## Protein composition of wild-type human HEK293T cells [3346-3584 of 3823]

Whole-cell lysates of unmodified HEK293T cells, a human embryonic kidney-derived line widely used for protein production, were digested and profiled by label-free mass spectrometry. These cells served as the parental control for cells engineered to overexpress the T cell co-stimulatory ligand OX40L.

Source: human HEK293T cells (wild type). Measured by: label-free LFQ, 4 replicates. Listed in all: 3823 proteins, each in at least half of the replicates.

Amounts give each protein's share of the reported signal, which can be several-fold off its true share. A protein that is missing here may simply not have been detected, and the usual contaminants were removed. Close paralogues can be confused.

* tRNA (guanine(37)-N(1))-methyltransferase (TRMT5) [Q32P41]; 7.4 ppm
* Derlin-1 (DERL1) [Q9BUN8]; 7.4 ppm
* AT-rich interactive domain-containing protein 4B (ARID4B) [Q4LE39]; 7.3 ppm
* DDB1- and CUL4-associated factor 16 (DCAF16) [Q9NXF7]; 7.3 ppm
* General transcription factor IIH subunit 2-like protein (GTF2H2C/GTF2H2) [Q6P1K8]; 7.3 ppm
* Tyrosyl-DNA phosphodiesterase 2 (TDP2) [O95551]; 7.3 ppm
* Protein AATF (AATF) [Q9NY61]; 7.3 ppm
* Cell cycle control protein 50A (TMEM30A) [Q9NV96]; 7.3 ppm
* Protein deacetylase HDAC6 (HDAC6) [Q9UBN7]; 7.3 ppm
* Branched-chain-amino-acid aminotransferase, mitochondrial (BCAT2) [O15382]; 7.3 ppm
* Protein CASP (CUX1) [Q13948]; 7.3 ppm
* Ubiquitin carboxyl-terminal hydrolase 28 (USP28) [Q96RU2]; 7.3 ppm
* Ribosomal protein S6 kinase beta-1 (RPS6KB1) [P23443]; 7.2 ppm
* Reticulon-1 (RTN1) [Q16799]; 7.2 ppm
* Beta-parvin (PARVB) [Q9HBI1]; 7.2 ppm
* Structural maintenance of chromosomes protein 1B (SMC1B) [Q8NDV3]; 7.2 ppm
* Coiled-coil domain-containing protein 50 (CCDC50) [Q8IVM0]; 7.2 ppm
* Follistatin-related protein 1 (FSTL1) [Q12841]; 7.2 ppm
* Girdin (CCDC88A) [Q3V6T2]; 7.2 ppm
* Peptidyl-prolyl cis-trans isomerase FKBP7 (FKBP7) [Q9Y680]; 7.2 ppm
* Protein diaphanous homolog 3 (DIAPH3) [Q9NSV4]; 7.1 ppm
* Disks large-associated protein 5 (DLGAP5) [Q15398]; 7.1 ppm
* Conserved oligomeric Golgi complex subunit 5 (COG5) [Q9UP83]; 7.1 ppm
* Ankyrin-3 (ANK3) [Q12955]; 7.1 ppm
* Dolichyl pyrophosphate Man9GlcNAc2 alpha-1,3-glucosyltransferase (ALG6) [Q9Y672]; 7.1 ppm
* SPRY domain-containing protein 7 (SPRYD7) [Q5W111]; 7.1 ppm
* Proto-oncogene tyrosine-protein kinase Src (SRC) [P12931]; 7.1 ppm
* Protein CASC3 (CASC3) [O15234]; 7.1 ppm
* RING-type E3 ubiquitin-protein ligase PPIL2 (PPIL2) [Q13356]; 7 ppm
* Golgin subfamily A member 7 (GOLGA7) [Q7Z5G4]; 7 ppm
* 3-phosphoinositide-dependent protein kinase 1 (PDPK1/PDPK2P) [O15530]; 7 ppm
* Putative lipid scramblase CLPTM1 (CLPTM1) [O96005]; 7 ppm
* PCI domain-containing protein 2 (PCID2) [Q5JVF3]; 7 ppm
* tRNA-dihydrouridine(20) synthase [NAD(P)+]-like (DUS2) [Q9NX74]; 6.9 ppm
* Probable ATP-dependent RNA helicase DDX49 (DDX49) [Q9Y6V7]; 6.9 ppm
* RNA-binding protein 34 (RBM34) [P42696]; 6.9 ppm
* Short-chain specific acyl-CoA dehydrogenase, mitochondrial (ACADS) [P16219]; 6.9 ppm
* High mobility group protein 20A (HMG20A) [Q9NP66]; 6.9 ppm
* Protein unc-119 homolog B (UNC119B) [A6NIH7]; 6.9 ppm
* PCNA-associated factor (PCLAF) [Q15004]; 6.9 ppm
* Chromobox protein homolog 8 (CBX8) [Q9HC52]; 6.9 ppm
* Denticleless protein homolog (DTL) [Q9NZJ0]; 6.9 ppm
* DET1- and DDB1-associated protein 1 (DDA1) [Q9BW61]; 6.8 ppm
* DnaJ homolog subfamily C member 13 (DNAJC13) [O75165]; 6.8 ppm
* Polyamine-modulated factor 1 (PMF1) [Q6P1K2]; 6.8 ppm
* Receptor-interacting serine/threonine-protein kinase 1 (RIPK1) [Q13546]; 6.8 ppm
* Ubiquitin carboxyl-terminal hydrolase 16 (USP16) [Q9Y5T5]; 6.8 ppm
* Conserved oligomeric Golgi complex subunit 7 (COG7) [P83436]; 6.8 ppm
* Carboxypeptidase D (CPD) [O75976]; 6.8 ppm
* Protein strawberry notch homolog 1 (SBNO1) [A3KN83]; 6.8 ppm
* Small ribosomal subunit protein uS10m (MRPS10) [P82664]; 6.8 ppm
* Protein Smaug homolog 2 (SAMD4B) [Q5PRF9]; 6.8 ppm
* Palladin (PALLD) [Q8WX93]; 6.7 ppm
* Mitotic checkpoint serine/threonine-protein kinase BUB1 beta (BUB1B) [O60566]; 6.7 ppm
* DNA-binding protein REPIN1 (REPIN1) [Q9BWE0]; 6.7 ppm
* WD repeat-containing protein 70 (WDR70) [Q9NW82]; 6.7 ppm
* DNA-directed RNA polymerases I, II, and III subunit RPABC4 (POLR2K) [P53803]; 6.7 ppm
* Zinc finger CCCH domain-containing protein 8 (ZC3H8) [Q8N5P1]; 6.6 ppm
* Protein FAM76A (FAM76A) [Q8TAV0]; 6.6 ppm
* Lysine-rich nucleolar protein 1 (KNOP1) [Q1ED39]; 6.6 ppm
* Lysophospholipase D GDPD1 (GDPD1) [Q8N9F7]; 6.6 ppm
* E3 ubiquitin-protein ligase MARCHF5 (MARCHF5) [Q9NX47]; 6.6 ppm
* Phosphatidylserine synthase 1 (PTDSS1) [P48651]; 6.6 ppm
* Protein sel-1 homolog 1 (SEL1L) [Q9UBV2]; 6.6 ppm
* Ceramide transfer protein (CERT1) [Q9Y5P4]; 6.5 ppm
* Vacuolar protein sorting-associated protein 28 homolog (VPS28) [Q9UK41]; 6.5 ppm
* Protein FRG1 (FRG1) [Q14331]; 6.5 ppm
* Unhealthy ribosome biogenesis protein 2 homolog (URB2) [Q14146]; 6.5 ppm
* Obscurin-like protein 1 (OBSL1) [O75147]; 6.5 ppm
* Dedicator of cytokinesis protein 11 (DOCK11) [Q5JSL3]; 6.4 ppm
* BRCA1-A complex subunit RAP80 (UIMC1) [Q96RL1]; 6.4 ppm
* SUN domain-containing protein 1 (SUN1) [O94901]; 6.4 ppm
* BAR/IMD domain-containing adapter protein 2 (BAIAP2) [Q9UQB8]; 6.4 ppm
* Sorting nexin-4 (SNX4) [O95219]; 6.4 ppm
* Nucleolar pre-ribosomal-associated protein 1 (URB1) [O60287]; 6.4 ppm
* Hippocalcin-like protein 1 (HPCAL1) [P37235]; 6.4 ppm
* Ras-related protein Rab-12 (RAB12) [Q6IQ22]; 6.4 ppm
* General transcription and DNA repair factor IIH helicase subunit XPD (ERCC2) [P18074]; 6.4 ppm
* E3 ubiquitin-protein ligase RNF181 (RNF181) [Q9P0P0]; 6.4 ppm
* Nucleoporin p58/p45 (NUP58) [Q9BVL2]; 6.4 ppm
* RCC1 domain-containing protein 1 (RCCD1) [A6NED2]; 6.3 ppm
* Transmembrane protein 43 (TMEM43) [Q9BTV4]; 6.3 ppm
* DNA-directed RNA polymerase III subunit RPC9 (CRCP) [O75575]; 6.3 ppm
* Plasma membrane calcium-transporting ATPase 4 (ATP2B4) [P23634]; 6.3 ppm
* CUE domain-containing protein 2 (CUEDC2) [Q9H467]; 6.3 ppm
* Methylthioribulose-1-phosphate dehydratase (APIP) [Q96GX9]; 6.3 ppm
* Leucyl-cystinyl aminopeptidase (LNPEP) [Q9UIQ6]; 6.3 ppm
* Guanine nucleotide-binding protein subunit alpha-11 (GNA11) [P29992]; 6.3 ppm
* Actin nucleation-promoting factor WASL (WASL) [O00401]; 6.3 ppm
* Endoribonuclease LACTB2 (LACTB2) [Q53H82]; 6.2 ppm
* Centrosomal protein of 55 kDa (CEP55) [Q53EZ4]; 6.2 ppm
* 5-formyltetrahydrofolate cyclo-ligase (MTHFS) [P49914]; 6.2 ppm
* RNA-binding protein 6 (RBM6) [P78332]; 6.2 ppm
* Vacuolar protein sorting-associated protein 33B (VPS33B) [Q9H267]; 6.2 ppm
* Integrator complex subunit 14 (INTS14) [Q96SY0]; 6.2 ppm
* Cyclin-dependent kinase 2-associated protein 1 (CDK2AP1/CDK2AP2) [O14519]; 6.2 ppm
* Rab proteins geranylgeranyltransferase component A 1 (CHM) [P24386]; 6.1 ppm
* tRNA-splicing endonuclease subunit Sen34 (TSEN34) [Q9BSV6]; 6.1 ppm
* Biogenesis of lysosome-related organelles complex 1 subunit 4 (BLOC1S4) [Q9NUP1]; 6.1 ppm
* AT-rich interactive domain-containing protein 2 (ARID2) [Q68CP9]; 6.1 ppm
* Unconventional myosin-Va (MYO5A) [Q9Y4I1]; 6.1 ppm
* ER membrane protein complex subunit 10 (EMC10) [Q5UCC4]; 6.1 ppm
* G patch domain-containing protein 11 (GPATCH11) [Q8N954]; 6.1 ppm
* Mediator of RNA polymerase II transcription subunit 1 (MED1) [Q15648]; 6.1 ppm
* Protein DENND6A (DENND6A) [Q8IWF6]; 6.1 ppm
* WD repeat-containing protein 76 (WDR76) [Q9H967]; 6.1 ppm
* Dual specificity protein kinase TTK (TTK) [P33981]; 6.1 ppm
* 7-methylguanosine phosphate-specific 5'-nucleotidase (NT5C3B) [Q969T7]; 6 ppm
* Iron-sulfur cluster assembly factor IBA57, mitochondrial (IBA57) [Q5T440]; 6 ppm
* Peptidyl-prolyl cis-trans isomerase E (PPIE) [Q9UNP9]; 6 ppm
* Keratin, type I cytoskeletal 18 (KRT18) [P05783]; 6 ppm
* Ribonuclease P protein subunit p29 (POP4) [O95707]; 6 ppm
* V-type proton ATPase subunit D (ATP6V1D) [Q9Y5K8]; 6 ppm
* Glypican-3 (GPC3) [P51654]; 6 ppm
* Syntaxin-17 (STX17) [P56962]; 5.9 ppm
* ADP-ribosylation factor-binding protein GGA1 (GGA1) [Q9UJY5]; 5.9 ppm
* Small ribosomal subunit protein uS3m (MRPS24) [Q96EL2]; 5.9 ppm
* Autophagy protein 5 (ATG5) [Q9H1Y0]; 5.9 ppm
* Neutral amino acid transporter A (SLC1A4) [P43007]; 5.9 ppm
* Pre-B-cell leukemia transcription factor 1 (PBX1) [P40424]; 5.9 ppm
* Transcription initiation factor TFIID subunit 7 (TAF7) [Q15545]; 5.9 ppm
* Tyrosine-protein kinase Yes (YES1) [P07947]; 5.9 ppm
* Nucleolar and spindle-associated protein 1 (NUSAP1) [Q9BXS6]; 5.9 ppm
* Prolow-density lipoprotein receptor-related protein 1 (LRP1) [Q07954]; 5.9 ppm
* RNA polymerase II subunit A C-terminal domain phosphatase SSU72 (SSU72) [Q9NP77]; 5.9 ppm
* Protein MGARP (MGARP) [Q8TDB4]; 5.9 ppm
* Formin-binding protein 4 (FNBP4) [Q8N3X1]; 5.9 ppm
* Tissue alpha-L-fucosidase (FUCA1) [P04066]; 5.9 ppm
* Probable helicase with zinc finger domain (HELZ) [P42694]; 5.9 ppm
* Mitochondrial import inner membrane translocase subunit Tim10 B (TIMM10B) [Q9Y5J6]; 5.8 ppm
* Protein NEDD1 (NEDD1) [Q8NHV4]; 5.8 ppm
* Serine palmitoyltransferase 2 (SPTLC2) [O15270]; 5.8 ppm
* [F-actin]-monooxygenase MICAL3 (MICAL3) [Q7RTP6]; 5.8 ppm
* TELO2-interacting protein 1 homolog (TTI1) [O43156]; 5.8 ppm
* BCL2/adenovirus E1B 19 kDa protein-interacting protein 3 (BNIP3) [Q12983]; 5.8 ppm
* Mediator of RNA polymerase II transcription subunit 27 (MED27) [Q6P2C8]; 5.8 ppm
* Calcium-transporting ATPase type 2C member 1 (ATP2C1) [P98194]; 5.8 ppm
* Guanine nucleotide-binding protein G(i) subunit alpha-1 (GNAI1) [P63096]; 5.8 ppm
* Caspase activity and apoptosis inhibitor 1 (CAAP1) [Q9H8G2]; 5.7 ppm
* RNA-binding protein 7 (RBM7) [Q9Y580]; 5.7 ppm
* Hyaluronan mediated motility receptor (HMMR) [O75330]; 5.7 ppm
* Integral membrane protein GPR180 (GPR180) [Q86V85]; 5.7 ppm
* ADP-ribose glycohydrolase OARD1 (OARD1) [Q9Y530]; 5.7 ppm
* PHD finger protein 23 (PHF23) [Q9BUL5]; 5.7 ppm
* NADP-dependent malic enzyme (ME1) [P48163]; 5.7 ppm
* C2 domain-containing protein 5 (C2CD5) [Q86YS7]; 5.6 ppm
* Centromere protein M (CENPM) [Q9NSP4]; 5.6 ppm
* TBC1 domain family member 10A (TBC1D10A) [Q9BXI6]; 5.6 ppm
* Dystonin (DST) [A0A0U1RQJ2]; 5.6 ppm
* RISC-loading complex subunit TARBP2 (TARBP2) [Q15633]; 5.6 ppm
* NADH dehydrogenase [ubiquinone] 1 beta subcomplex subunit 6 (NDUFB6) [O95139]; 5.6 ppm
* SH2/SH3 adapter protein NCK1 (NCK1) [P16333]; 5.6 ppm
* tRNA (guanine-N(7)-)-methyltransferase (METTL1) [Q9UBP6]; 5.5 ppm
* Protein NDRG2 (NDRG2) [Q9UN36]; 5.5 ppm
* Huntingtin-interacting protein 1-related protein (HIP1R) [O75146]; 5.5 ppm
* Xaa-Pro aminopeptidase 3 (XPNPEP3) [Q9NQH7]; 5.5 ppm
* Endonuclease III-like protein 1 (NTHL1) [P78549]; 5.5 ppm
* Beta-arrestin-1 (ARRB1) [P49407]; 5.5 ppm
* Splicing factor YJU2 (YJU2) [Q9BW85]; 5.4 ppm
* C-type mannose receptor 2 (MRC2) [Q9UBG0]; 5.4 ppm
* Telomerase Cajal body protein 1 (WRAP53) [Q9BUR4]; 5.4 ppm
* Ubiquinone biosynthesis protein COQ9, mitochondrial (COQ9) [O75208]; 5.4 ppm
* Zinc finger HIT domain-containing protein 2 (ZNHIT2) [Q9UHR6]; 5.4 ppm
* Gem-associated protein 2 (GEMIN2) [O14893]; 5.4 ppm
* Single-stranded DNA-binding protein 3 (SSBP3) [Q9BWW4]; 5.3 ppm
* HAUS augmin-like complex subunit 5 (HAUS5) [O94927]; 5.3 ppm
* Zinc finger MYM-type protein 3 (ZMYM3) [Q14202]; 5.3 ppm
* Phosphofurin acidic cluster sorting protein 1 (PACS1) [Q6VY07]; 5.3 ppm
* Riboflavin kinase (RFK) [Q969G6]; 5.3 ppm
* Lipoma-preferred partner (LPP) [Q93052]; 5.3 ppm
* Menin (MEN1) [O00255]; 5.2 ppm
* UPF0688 protein C1orf174 (C1orf174) [Q8IYL3]; 5.2 ppm
* Histone lysine demethylase PHF8 (PHF8) [Q9UPP1]; 5.2 ppm
* Tyrosine-protein phosphatase non-receptor type 13 (PTPN13) [Q12923]; 5.2 ppm
* Rab GTPase-binding effector protein 2 (RABEP2) [Q9H5N1]; 5.2 ppm
* Intersectin-1 (ITSN1) [Q15811]; 5.2 ppm
* DIS3-like exonuclease 2 (DIS3L2) [Q8IYB7]; 5.1 ppm
* 6-phosphofructo-2-kinase/fructose-2,6-bisphosphatase 2 (PFKFB2) [O60825]; 5.1 ppm
* tRNA-dihydrouridine(16/17) synthase [NAD(P)(+)]-like (DUS1L) [Q6P1R4]; 5.1 ppm
* Cdc42 effector protein 4 (CDC42EP4) [Q9H3Q1]; 5.1 ppm
* Lipolysis-stimulated lipoprotein receptor (LSR) [Q86X29]; 5.1 ppm
* Transcription initiation factor TFIID subunit 6 (TAF6) [P49848]; 5.1 ppm
* Zinc finger FYVE domain-containing protein 16 (ZFYVE16) [Q7Z3T8]; 5.1 ppm
* [Pyruvate dehydrogenase (acetyl-transferring)] kinase isozyme 1, mitochondrial (PDK1) [Q15118]; 5.1 ppm
* Mannose-P-dolichol utilization defect 1 protein (MPDU1) [O75352]; 5.1 ppm
* Kinesin-like protein KIF3A (KIF3A) [Q9Y496]; 5.1 ppm
* Gigaxonin (GAN) [Q9H2C0]; 5 ppm
* Protein adenylyltransferase SelO, mitochondrial (SELENOO) [Q9BVL4]; 5 ppm
* E3 SUMO-protein ligase PIAS1 (PIAS1) [O75925]; 5 ppm
* MAP/microtubule affinity-regulating kinase 3 (MARK3) [P27448]; 5 ppm
* Deoxyribonuclease TATDN1 (TATDN1) [Q6P1N9]; 5 ppm
* SPATS2-like protein (SPATS2L) [Q9NUQ6]; 5 ppm
* Immunoglobulin superfamily member 8 (IGSF8) [Q969P0]; 5 ppm
* Centrosomal protein of 41 kDa (CEP41) [Q9BYV8]; 5 ppm
* Protoporphyrinogen oxidase (PPOX) [P50336]; 5 ppm
* Zinc finger protein 687 (ZNF687) [Q8N1G0]; 5 ppm
* ARF GTPase-activating protein GIT2 (GIT2) [Q14161]; 5 ppm
* NBAS subunit of NRZ tethering complex (NBAS) [A2RRP1]; 4.9 ppm
* Intraflagellar transport protein 74 homolog (IFT74) [Q96LB3]; 4.9 ppm
* BCAS3 microtubule associated cell migration factor (BCAS3) [Q9H6U6]; 4.9 ppm
* Retrotransposon Gag-like protein 8C (RTL8C) [A6ZKI3]; 4.9 ppm
* Ubiquitin-conjugating enzyme E2 G2 (UBE2G2) [P60604]; 4.9 ppm
* Nuclear distribution protein nudE homolog 1 (NDE1) [Q9NXR1]; 4.9 ppm
* Rho guanine nucleotide exchange factor 12 (ARHGEF12) [Q9NZN5]; 4.9 ppm
* WASH complex subunit 3 (WASHC3) [Q9Y3C0]; 4.9 ppm
* Complex I assembly factor TIMMDC1, mitochondrial (TIMMDC1) [Q9NPL8]; 4.9 ppm
* SAGA-associated factor 29 (SGF29) [Q96ES7]; 4.9 ppm
* Glutathione S-transferase C-terminal domain-containing protein (GSTCD) [Q8NEC7]; 4.9 ppm
* AF4/FMR2 family member 4 (AFF4) [Q9UHB7]; 4.9 ppm
* Centrosomal protein of 131 kDa (CEP131) [Q9UPN4]; 4.8 ppm
* Threonylcarbamoyl-AMP synthase (YRDC) [Q86U90]; 4.8 ppm
* Phosphatidylinositol 4-kinase type 2-alpha (PI4K2A) [Q9BTU6]; 4.8 ppm
* Myelin protein zero-like protein 1 (MPZL1) [O95297]; 4.8 ppm
* cGMP-dependent protein kinase 1 (PRKG1) [Q13976]; 4.8 ppm
* Protein SSXT (SS18) [Q15532]; 4.8 ppm
* DnaJ homolog subfamily B member 12 (DNAJB12) [Q9NXW2]; 4.7 ppm
* Protein FAM107B (FAM107B) [Q9H098]; 4.7 ppm
* ATPase MORC2 (MORC2) [Q9Y6X9]; 4.7 ppm
* Anaphase-promoting complex subunit 5 (ANAPC5) [Q9UJX4]; 4.7 ppm
* TSC22 domain family protein 2 (TSC22D2) [O75157]; 4.6 ppm
* Mitochondrial ribonuclease P catalytic subunit (PRORP) [O15091]; 4.6 ppm
* RAC-beta serine/threonine-protein kinase (AKT2) [P31751]; 4.5 ppm
* Tyrosyl-DNA phosphodiesterase 1 (TDP1) [Q9NUW8]; 4.5 ppm
* Oxysterol-binding protein-related protein 3 (OSBPL3) [Q9H4L5]; 4.5 ppm
* Dystrobrevin alpha (DTNA) [Q9Y4J8]; 4.5 ppm
* Endoplasmic reticulum-Golgi intermediate compartment protein 3 (ERGIC3) [Q9Y282]; 4.4 ppm
* Intermembrane lipid transfer protein VPS13A (VPS13A) [Q96RL7]; 4.4 ppm
* Zinc transporter ZIP10 (SLC39A10) [Q9ULF5]; 4.4 ppm
* Focadhesin (FOCAD) [Q5VW36]; 4.4 ppm
* Spermatogenesis-associated serine-rich protein 2 (SPATS2) [Q86XZ4]; 4.4 ppm
* Angiomotin-like protein 1 (AMOTL1) [Q8IY63]; 4.4 ppm
* Transcription initiation factor TFIID subunit 5 (TAF5) [Q15542]; 4.4 ppm
* Phosphatidylinositol 3-kinase catalytic subunit type 3 (PIK3C3) [Q8NEB9]; 4.4 ppm
* mRNA-capping enzyme (RNGTT) [O60942]; 4.3 ppm
* Kinetochore protein Nuf2 (NUF2) [Q9BZD4]; 4.3 ppm
* Mitofusin-2 (MFN2) [O95140]; 4.3 ppm
* UDP-glucose 4-epimerase (GALE) [Q14376]; 4.3 ppm
* GrpE protein homolog 2, mitochondrial (GRPEL2) [Q8TAA5]; 4.3 ppm
* Dual specificity mitogen-activated protein kinase kinase 6 (MAP2K6) [P52564]; 4.3 ppm